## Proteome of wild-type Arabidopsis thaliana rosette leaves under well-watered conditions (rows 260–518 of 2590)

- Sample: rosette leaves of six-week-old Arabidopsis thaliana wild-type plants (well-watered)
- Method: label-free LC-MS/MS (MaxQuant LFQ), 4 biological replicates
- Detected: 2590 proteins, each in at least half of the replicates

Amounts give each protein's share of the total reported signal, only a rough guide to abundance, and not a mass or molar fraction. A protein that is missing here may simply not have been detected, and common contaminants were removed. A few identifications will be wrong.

RAN1/RAN3/RAN2 (GTP-binding nuclear protein Ran-1) [P41916]: 0.058%; ERD14 (Dehydrin ERD14) [P42763]: 0.057%; TUBB4 (Tubulin beta-4 chain) [P24636]: 0.057%; RPL14B (Large ribosomal subunit protein eL14y) [Q9T043]: 0.057%; RPL7AA (Large ribosomal subunit protein eL8z) [P49692]: 0.056%; At1g78850/At1g78860 (EP1-like glycoprotein 3) [Q9ZVA4]: 0.056%; AT3G28300.1: 0.056%; FBA5 (Fructose-bisphosphate aldolase 5, cytosolic) [O65581]: 0.056%; At1g56190 (Phosphoglycerate kinase 2, chloroplastic) [P50318]: 0.055%; TIG (Trigger factor-like protein TIG, Chloroplastic) [Q8S9L5]: 0.055%; MPPalpha1 (Probable mitochondrial-processing peptidase subunit alpha-1, mitochondrial) [Q9ZU25]: 0.055%; RPL15B/RPL15A (Large ribosomal subunit protein eL15y) [Q8VYF1]: 0.055%; RPL23AB/RPL23AA (Large ribosomal subunit protein uL23y) [Q9M3C3]: 0.055%; rpl14 (Large ribosomal subunit protein uL14c) [P56792]: 0.055%; RPL11B/RPL11A (Large ribosomal subunit protein uL5y/uL5x/uL5w) [P42794]: 0.054%; PATL2 (Patellin-2) [Q56ZI2]: 0.054%; MPA1 (Puromycin-sensitive aminopeptidase) [Q8H0S9]: 0.054%; RPL6 (Large ribosomal subunit protein uL6c) [O23049]: 0.054%; SHM4 (Serine hydroxymethyltransferase 4) [O23254]: 0.054%; RPS18A (Small ribosomal subunit protein uS13z/uS13y/uS13x) [P34788]: 0.054%; At5g58330 (Malate dehydrogenase [NADP], chloroplastic) [Q8H1E2]: 0.053%; CDC48A/CDC48E/CDC48D (Cell division control protein 48 homolog A) [P54609]: 0.053%; PAE7 (Pectin acetylesterase 7) [Q940J8]: 0.053%; XTH4 (Xyloglucan endotransglucosylase/hydrolase protein 4) [Q39099]: 0.053%; MOD1 (Enoyl-[acyl-carrier-protein] reductase [NADH], chloroplastic) [Q9SLA8]: 0.053%; CAC2 (Biotin carboxylase, chloroplastic) [O04983]: 0.052%; rpl2-A (Large ribosomal subunit protein uL2cz/uL2cy) [P56791]: 0.051%; rps3 (Small ribosomal subunit protein uS3c) [P56798]: 0.05%; DAP (LL-diaminopimelate aminotransferase, chloroplastic) [Q93ZN9]: 0.05%.
AT5G44020.1: 0.05%; At1g67280 (Probable lactoylglutathione lyase, chloroplastic) [Q8W593]: 0.05%; CURT1B (Protein CURVATURE THYLAKOID 1B, chloroplastic) [Q8LCA1]: 0.05%; RPL6B/RPL6C (Large ribosomal subunit protein eL6y) [Q9C9C6]: 0.05%; ALAAT1 (Alanine aminotransferase 1, mitochondrial) [F4I7I0]: 0.05%; PSB27-1 (Photosystem II repair protein PSB27-H1, chloroplastic) [Q9LR64]: 0.049%; RPL27C (Large ribosomal subunit protein eL27x) [P51419]: 0.049%; OOP (Organellar oligopeptidase A, chloroplastic/mitochondrial) [Q94AM1]: 0.049%; NIR1 (Ferredoxin--nitrite reductase, chloroplastic) [Q39161]: 0.049%; TRXM2 (Thioredoxin M2, chloroplastic) [Q9SEU8]: 0.048%; VDAC1 (Mitochondrial outer membrane protein porin 1) [Q9SRH5]: 0.048%; RIDA (Reactive Intermediate Deaminase A, chloroplastic) [Q94JQ4]: 0.048%; OEP161 (Outer envelope pore protein 16-1, chloroplastic) [Q9ZV24]: 0.048%; RPS5A (Small ribosomal subunit protein uS7z) [Q9ZUT9]: 0.048%; AED3 (Aspartyl protease AED3) [O04496]: 0.047%; At4g02530 (Thylakoid lumenal 16.5 kDa protein, chloroplastic) [O22773]: 0.047%; At3g54400 (Peptidase A1 domain-containing protein) [AT3G54400]: 0.047%; HSP90-7 (Endoplasmin homolog) [Q9STX5]: 0.047%; MET1 (Protein MET1, chloroplastic) [Q94BS2]: 0.047%; RPS16A (Small ribosomal subunit protein uS9z) [Q9SK22]: 0.046%; GWD3 (Phosphoglucan, water dikinase, chloroplastic) [Q6ZY51]: 0.046%; HSP70-10 (Heat shock 70 kDa protein 10, mitochondrial) [Q9LDZ0]: 0.046%; ARGAH2 (Arginase 2, chloroplastic/mitochondrial) [Q9ZPF5]: 0.046%; At1g78830 (EP1-like glycoprotein 2) [Q9ZVA2]: 0.046%; TIC110 (Protein TIC110, chloroplastic) [Q8LPR9]: 0.045%; RPL27AC/RPL27AB (Large ribosomal subunit protein uL15x) [P49637]: 0.045%; RPS14A (Small ribosomal subunit protein uS11z) [Q9SIH0]: 0.045%; RPL10A (Large ribosomal subunit protein uL16z) [Q93VT9]: 0.045%; VHA-C (V-type proton ATPase subunit C) [Q9SDS7]: 0.045%.
COR47 (Dehydrin COR47) [P31168]: 0.045%; ACR11 (ACT domain-containing protein ACR11) [Q9FZ47]: 0.045%; EMB2360 (Glutathione reductase, chloroplastic) [P42770]: 0.045%; At3g58610 (Ketol-acid reductoisomerase, chloroplastic) [Q05758]: 0.045%; GRF3 (14-3-3-like protein GF14 psi) [P42644]: 0.045%; RPS3AA (Small ribosomal subunit protein eS1z) [Q9CAV0]: 0.044%; PAE1 (Proteasome subunit alpha type-5-A) [O81149]: 0.044%; rps2 (Small ribosomal subunit protein uS2c) [P56797]: 0.044%; At3g59780 (Rhodanese/Cell cycle control phosphatase superfamily protein) [AT3G59780]: 0.044%; RPP0B/RPP0A/RPP0C (Large ribosomal subunit protein uL10y) [Q42112]: 0.044%; RPS10A (Small ribosomal subunit protein eS10z) [Q9SW09]: 0.044%; At3g15360 (Thioredoxin M4, chloroplastic) [Q9SEU6]: 0.044%; GEP (Probable glutamyl endopeptidase, chloroplastic) [Q8VZF3]: 0.044%; JAL35 (Jacalin-related lectin 35) [O04309]: 0.043%; RPE (Ribulose-5-phosphate-3-epimerase, chloroplastic) [Q9SAU2]: 0.043%; At5g22880/At3g46030/At1g07790/… (Histone H2B.10) [Q9FFC0]: 0.043%; At5g06290 (2-Cys peroxiredoxin BAS1-like, chloroplastic) [Q9C5R8]: 0.043%; At2g34460 (Uncharacterized protein At2g34460, chloroplastic) [Q8H124]: 0.042%; GLX1 (Lactoylglutathione lyase GLX1) [O65398]: 0.042%; At5g38660 (Uncharacterized protein At5g38660) [AT5G38660]: 0.042%; GPX6 (Probable phospholipid hydroperoxide glutathione peroxidase 6, mitochondrial) [O48646]: 0.042%; At1g49750 (At1g49750) [AT1G49750]: 0.042%; APM1 (Aminopeptidase M1) [Q8VZH2]: 0.042%; At5g02240 (Uncharacterized protein At5g02240) [Q94EG6]: 0.042%; TPP2 (Tripeptidyl-peptidase 2) [F4JVN6]: 0.042%; RPL5 (Large ribosomal subunit protein uL5c) [O04603]: 0.041%; At2g20420 (Succinate--CoA ligase [ADP-forming] subunit beta, mitochondrial) [O82662]: 0.041%; AT3G44100.1: 0.041%; DPE2 (4-alpha-glucanotransferase DPE2) [Q8RXD9]: 0.041%.
At3g55410 (2-oxoglutarate dehydrogenase, E1 subunit-like protein) [AT3G55410]: 0.041%; CHLI1 (Magnesium-chelatase subunit ChlI-1, chloroplastic) [P16127]: 0.041%; AOR (NADPH-dependent alkenal/one oxidoreductase, chloroplastic) [Q9ZUC1]: 0.041%; PGM1 (2,3-bisphosphoglycerate-independent phosphoglycerate mutase 1) [O04499]: 0.041%; TIC62 (Protein TIC 62, chloroplastic) [Q8H0U5]: 0.041%; At5g13450 (ATP synthase subunit O, mitochondrial) [Q96251]: 0.04%; ACLB-1 (ATP-citrate synthase beta chain protein 1) [Q9C522]: 0.04%; ALDH2B4 (Aldehyde dehydrogenase family 2 member B4, mitochondrial) [Q9SU63]: 0.04%; At5g19510 (Elongation factor 1-beta 2) [Q9SCX3]: 0.04%; PIP1.4 (Probable aquaporin PIP1-4) [Q39196]: 0.04%; STR9 (Rhodanese-like domain-containing protein 9, chloroplastic) [O48529]: 0.04%; At1g03680 (Thioredoxin M1, chloroplastic) [O48737]: 0.04%; RER4 (Protein RETICULATA-RELATED 4, chloroplastic) [Q94CJ5]: 0.04%; RPS15AA (Small ribosomal subunit protein uS8z/uS8w) [P42798]: 0.04%; PAP1 (Probable plastid-lipid-associated protein 1, chloroplastic) [O81439]: 0.039%; HEME2 (Uroporphyrinogen decarboxylase 2, chloroplastic) [O22886]: 0.039%; ASP1 (Aspartate aminotransferase, mitochondrial) [P46643]: 0.039%; AOC2 (Allene oxide cyclase 2, chloroplastic) [Q9LS02]: 0.039%; AT5G37780.1: 0.039%; PIP2-7 (Aquaporin PIP2-7) [P93004]: 0.039%; HSP90-5 (Heat shock protein 90-5, chloroplastic) [Q9SIF2]: 0.039%; HTR2/At1g13370/MGH3/… (Histone H3.1) [P59226]: 0.039%; CYP18-4 (Peptidyl-prolyl cis-trans isomerase CYP18-4) [Q42406]: 0.038%; THI1 (Thiamine thiazole synthase, chloroplastic) [Q38814]: 0.038%; VHA-a3 (V-type proton ATPase subunit a3) [Q8W4S4]: 0.038%; DIT1 (Dicarboxylate transporter 1, chloroplastic) [Q9LXV3]: 0.038%; ALDH5F1 (Succinate-semialdehyde dehydrogenase, mitochondrial) [Q9SAK4]: 0.038%; APX3 (L-ascorbate peroxidase 3) [Q42564]: 0.038%; TIC55 (Protein TIC 55, chloroplastic) [Q9SK50]: 0.038%.
rpl16 (Large ribosomal subunit protein uL16c) [P56793]: 0.038%; PGDH1 (D-3-phosphoglycerate dehydrogenase 1, chloroplastic) [O49485]: 0.038%; NDPK3 (Nucleoside diphosphate kinase III, chloroplastic/mitochondrial) [O49203]: 0.038%; RRF (Ribosome-recycling factor, chloroplastic) [Q9M1X0]: 0.038%; PER34 (Peroxidase 34) [Q9SMU8]: 0.038%; RPL18AB/RPL18AD/RPL18A1 (Large ribosomal subunit protein eL20y) [P51418]: 0.037%; VHA-H (V-type proton ATPase subunit H) [Q9LX65]: 0.037%; VHA-D (V-type proton ATPase subunit D) [Q9XGM1]: 0.037%; HSP70-3 (Heat shock 70 kDa protein 3) [O65719]: 0.037%; CYSC1 (Bifunctional L-3-cyanoalanine synthase/cysteine synthase C1, mitochondrial) [Q9S757]: 0.037%; rps4 (Small ribosomal subunit protein uS4c) [P56799]: 0.037%; RPL5B (Large ribosomal subunit protein uL18y) [P49227]: 0.037%; HSP70-15 (Heat shock 70 kDa protein 15) [F4HQD4]: 0.037%; PDH2 (Pyruvate dehydrogenase E1 component subunit beta-1, mitochondrial) [Q38799]: 0.037%; RPL4 (Large ribosomal subunit protein uL4c) [O50061]: 0.037%; AMY3 (Alpha-amylase 3, chloroplastic) [Q94A41]: 0.037%; RD29A (Low-temperature-induced 78 kDa protein) [Q06738]: 0.036%; CLPB3 (Chaperone protein ClpB3, chloroplastic) [Q9LF37]: 0.036%; rps8 (Small ribosomal subunit protein uS8c) [P56801]: 0.036%; GRF9 (14-3-3-like protein GF14 mu) [Q96299]: 0.036%; RPL10AA (Large ribosomal subunit protein uL1z) [Q8VZB9]: 0.036%; GLDP2 (Glycine dehydrogenase (decarboxylating) 2, mitochondrial) [O80988]: 0.036%; LTA2 (Dihydrolipoyllysine-residue acetyltransferase component 4 of pyruvate dehydrogenase complex, chloroplastic) [Q9SQI8]: 0.036%; RPL23A (Large ribosomal subunit protein uL14x/uL14z/uL14y) [P49690]: 0.036%; YchF1 (Obg-like ATPase 1) [Q9SA73]: 0.036%; AT4G11780.1: 0.036%; RPS11A (Small ribosomal subunit protein uS17z) [P16181]: 0.036%; RPS13B (Small ribosomal subunit protein uS15y) [P59224]: 0.036%; FFC (Signal recognition particle subunit SRP54, chloroplastic) [P37107]: 0.035%.
XYL1 (Alpha-xylosidase 1) [Q9S7Y7]: 0.035%; HOL1 (Thiocyanate methyltransferase 1) [Q0WP12]: 0.035%; At1g09310 (T31J12.3 protein) [AT1G09310]: 0.035%; PGD3 (6-phosphogluconate dehydrogenase, decarboxylating 3, chloroplastic) [Q9FFR3]: 0.035%; CNX1 (Calnexin homolog 1) [P29402]: 0.035%; E1 ALPHA (Pyruvate dehydrogenase E1 component subunit alpha-1, mitochondrial) [P52901]: 0.035%; PHS1 (Alpha-glucan phosphorylase 1) [Q9LIB2]: 0.035%; RPL9 (Large ribosomal subunit protein bL9c) [P25864]: 0.035%; rps5 (Small ribosomal subunit protein uS5c) [P93014]: 0.035%; At1g23190 (Probable phosphoglucomutase, cytoplasmic 1) [O49299]: 0.035%; SYT1 (Synaptotagmin-1) [Q9SKR2]: 0.034%; At5g20950 (Beta-D-glucan exohydrolase-like protein) [AT5G20950]: 0.034%; CPX1 (Coproporphyrinogen-III oxidase 1, chloroplastic) [Q9LR75]: 0.034%; LLP (Lectin-like protein) [Q9LZF5]: 0.034%; At1g52740/At4g13570/H2AV/… (Probable histone H2A variant 3) [Q9C944]: 0.034%; BOU (Mitochondrial carnitine/acylcarnitine carrier-like protein) [Q93XM7]: 0.034%; At1g29880 (Glycine--tRNA ligase, mitochondrial 1) [O23627]: 0.034%; CP31A (31 kDa ribonucleoprotein, chloroplastic) [Q04836]: 0.034%; POP2 (Gamma-aminobutyrate transaminase POP2, mitochondrial) [Q94CE5]: 0.034%; PAP4 (Probable plastid-lipid-associated protein 4, chloroplastic) [Q9LU85]: 0.034%; At5g55070 (Dihydrolipoyllysine-residue succinyltransferase component of 2-oxoglutarate dehydrogenase complex 1, mitochondrial) [Q9FLQ4]: 0.034%; GSTL3 (Glutathione S-transferase L3) [Q9LZ06]: 0.034%; SFGH (S-formylglutathione hydrolase) [Q8LAS8]: 0.033%; RPL17A/RPL17B (Large ribosomal subunit protein uL22z) [Q93VI3]: 0.033%; PAP3 (Probable plastid-lipid-associated protein 3, chloroplastic) [O82291]: 0.033%; At3g28220 (AT3g28220/T19D11_3) [AT3G28220]: 0.033%; EMB1467 (NADH dehydrogenase [ubiquinone] iron-sulfur protein 1, mitochondrial) [Q9FGI6]: 0.033%; RPS6B (Small ribosomal subunit protein eS6y) [P51430]: 0.033%; RPS13 (Small ribosomal subunit protein uS13c) [P42732]: 0.033%.
METK3 (S-adenosylmethionine synthase 3) [Q9SJL8]: 0.033%; SAR1A (Small COPII coat GTPase SAR1A) [O04834]: 0.033%; AXS1 (UDP-D-apiose/UDP-D-xylose synthase 1) [Q9ZUY6]: 0.032%; FBA3 (Fructose-bisphosphate aldolase 3, chloroplastic) [Q9ZU52]: 0.032%; SS1 (Starch synthase 1, chloroplastic/amyloplastic) [Q9FNF2]: 0.031%; AT3G47800.1: 0.031%; At3g13930 (Dihydrolipoyllysine-residue acetyltransferase component 2 of pyruvate dehydrogenase complex, mitochondrial) [Q8RWN9]: 0.031%; RPS20 (Small ribosomal subunit protein bS20c) [Q9ASV6]: 0.031%; KAS1 (3-oxoacyl-[acyl-carrier-protein] synthase I, chloroplastic) [P52410]: 0.031%; DHAR3 (Glutathione S-transferase DHAR3, chloroplastic) [Q8LE52]: 0.031%; CRD1 (Magnesium-protoporphyrin IX monomethyl ester [oxidative] cyclase, chloroplastic) [Q9M591]: 0.031%; ERD10 (Dehydrin ERD10) [P42759]: 0.031%; AT5G19780.1: 0.031%; At3g52990 (Pyruvate kinase) [AT3G52990]: 0.031%; RPL4D (Large ribosomal subunit protein uL4y) [P49691]: 0.03%; RABB1C (Ras-related protein RABB1c) [P92963]: 0.03%; MSD1 (Superoxide dismutase [Mn] 1, mitochondrial) [O81235]: 0.03%; ACO1 (Aconitate hydratase 1) [Q42560]: 0.03%; PDIL2-1 (Protein disulfide-isomerase like 2-1) [O22263]: 0.03%; RPT6A/RPT6B (26S proteasome regulatory subunit 8 homolog A) [Q9C5U3]: 0.03%; At3g23600 (Dienelactone hydrolase domain-containing protein) [AT3G23600]: 0.03%; DSP4 (Phosphoglucan phosphatase DSP4, chloroplastic) [Q9FEB5]: 0.03%; IIL1 (3-isopropylmalate dehydratase large subunit, chloroplastic) [Q94AR8]: 0.03%; ACO2 (Aconitate hydratase 2, mitochondrial) [Q94A28]: 0.029%; GAMMACA2 (Gamma carbonic anhydrase 2, mitochondrial) [Q9C6B3]: 0.029%; P5CSA (Delta-1-pyrroline-5-carboxylate synthase A) [P54887]: 0.029%; LHCA1 (Chlorophyll a-b binding protein 6, chloroplastic) [Q01667]: 0.029%; GDH3 (Glycine cleavage system H protein 3, mitochondrial) [Q9LQL0]: 0.029%; WIN1 (Acetylornithine aminotransferase, chloroplastic/mitochondrial) [Q9M8M7]: 0.029%.
ALATS (Alanine--tRNA ligase) [P36428]: 0.029%; At3g08030 (Uncharacterized protein At3g08030) [AT3G08030]: 0.029%; TIL (Temperature-induced lipocalin-1) [Q9FGT8]: 0.029%; PPL1 (PsbP-like protein 1, chloroplastic) [P82538]: 0.029%; At1g52510 ((thale cress) hypothetical protein) [AT1G52510]: 0.029%; PHB3/PHB4 (Prohibitin-3, mitochondrial) [O04331]: 0.029%; HSP70-7 (Heat shock 70 kDa protein 7, chloroplastic) [Q9LTX9]: 0.029%; At4g27700 (Rhodanese-like domain-containing protein 14, chloroplastic) [Q94A65]: 0.028%; RPL32A (Large ribosomal subunit protein eL32z) [P49211]: 0.028%; CARB (Carbamoyl phosphate synthase arginine-specific large chain, chloroplastic) [Q42601]: 0.028%; CBBY (CBBY-like protein) [Q94K71]: 0.028%; RPL35A/RPL35C (Large ribosomal subunit protein uL29z) [Q9SF53]: 0.028%; CCD1 (Carotenoid 9,10(9',10')-cleavage dioxygenase 1) [O65572]: 0.028%; RPL10 (Large ribosomal subunit protein uL10c) [Q9FY50]: 0.028%; FKBP16-3 (Peptidyl-prolyl cis-trans isomerase FKBP16-3, chloroplastic) [O22870]: 0.028%; At4g18440 (Adenylosuccinate lyase) [AT4G18440]: 0.028%; RPL26A (Large ribosomal subunit protein uL24z) [P51414]: 0.028%; MS2 (5-methyltetrahydropteroyltriglutamate--homocysteine methyltransferase 2) [Q9SRV5]: 0.028%; COR15B (Protein COLD-REGULATED 15B, chloroplastic) [Q9SIN5]: 0.028%; At5g47190 (Large ribosomal subunit protein bL19cy) [Q8RXX5]: 0.028%; PGI1 (Glucose-6-phosphate isomerase 1, chloroplastic) [Q8H103]: 0.027%; ATP4 (ATP synthase protein MI25) [Q04613]: 0.027%; CAC3 (Acetyl-coenzyme A carboxylase carboxyl transferase subunit alpha, chloroplastic) [Q9LD43]: 0.027%; AT5G17170.1: 0.027%; BCA4 (Beta carbonic anhydrase 4) [Q94CE4]: 0.027%; PRXIIF (Peroxiredoxin-2F, mitochondrial) [Q9M7T0]: 0.027%; THFS (Formate--tetrahydrofolate ligase) [Q9SPK5]: 0.027%; PLAT1 (PLAT domain-containing protein 1) [O65660]: 0.027%; CSY4 (Citrate synthase 4, mitochondrial) [P20115]: 0.027%.
ndhH (NAD(P)H-quinone oxidoreductase subunit H, chloroplastic) [P56753]: 0.027%; CYP37 (Peptidyl-prolyl cis-trans isomerase CYP37, chloroplastic) [P82869]: 0.027%; IMDH1 (3-isopropylmalate dehydrogenase 1, chloroplastic) [Q9FMT1]: 0.026%; PDX11 (Pyridoxal 5'-phosphate synthase subunit PDX1.1) [O80448]: 0.026%; NAD-ME2 (NAD-dependent malic enzyme 2, mitochondrial) [Q8L7K9]: 0.026%; ZEP (Zeaxanthin epoxidase, chloroplastic) [Q9FGC7]: 0.026%; ATPC (ATP synthase subunit gamma, mitochondrial) [Q96250]: 0.026%; PURA (Adenylosuccinate synthetase, chloroplastic) [Q96529]: 0.026%; At5g07030 (Peptidase A1 domain-containing protein) [AT5G07030]: 0.026%; ALDH2C4 (Aldehyde dehydrogenase family 2 member C4) [Q56YU0]: 0.026%; UPP (Uracil phosphoribosyltransferase, chloroplastic) [Q9M336]: 0.026%; SBP2 (Selenium-binding protein 2) [Q93WN0]: 0.026%; At1g24360 (3-oxoacyl-[acyl-carrier-protein] reductase, chloroplastic) [P33207]: 0.026%; PPC1 (Phosphoenolpyruvate carboxylase 1) [Q9MAH0]: 0.026%; RPL13AB (Large ribosomal subunit protein uL13y) [Q9LRX8]: 0.026%; DEGP1 (Protease Do-like 1, chloroplastic) [O22609]: 0.026%; PIP1-2 (Aquaporin PIP1-2) [Q06611]: 0.026%; GDI2 (Guanosine nucleotide diphosphate dissociation inhibitor 2) [O24653]: 0.026%; AT1G15140.1: 0.025%; PAD1 (Proteasome subunit alpha type-7-A) [P30186]: 0.025%; HEMB1 (Delta-aminolevulinic acid dehydratase 1, chloroplastic) [Q9SFH9]: 0.025%; NDPK2 (Nucleoside diphosphate kinase II, chloroplastic) [O64903]: 0.025%; LACS4 (Long chain acyl-CoA synthetase 4) [Q9T0A0]: 0.025%; At4g34450 (Coatomer subunit gamma) [Q0WW26]: 0.025%; TL17 (Thylakoid lumenal 17.4 kDa protein, chloroplastic) [P81760]: 0.025%; PPA2/PPA4/PPA3 (Soluble inorganic pyrophosphatase 2) [P21216]: 0.025%; SOQ1 (Protein SUPPRESSOR OF QUENCHING 1, chloroplastic) [Q8VZ10]: 0.025%.